**folK (2-amino-4-hydroxy-6-hydroxymethyldihydropteridine pyrophosphokinase), Helicobacter pylori [Q9ZM35]**

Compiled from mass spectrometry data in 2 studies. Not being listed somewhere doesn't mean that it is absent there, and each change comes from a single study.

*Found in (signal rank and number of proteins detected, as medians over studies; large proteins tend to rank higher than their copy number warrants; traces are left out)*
- cultured cells | no. 1300 of 2800 (1 study)

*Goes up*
- trypsin shaving vs no trypsin, 10 min, unfixed cells [shaving supernatant of live Helicobacter pylori strain J99 cells]: 2-fold (n=4)
- trypsin shaving vs no trypsin, 30 min, unfixed cells [shaving supernatant of live Helicobacter pylori strain J99 cells]: 2-fold (n=4)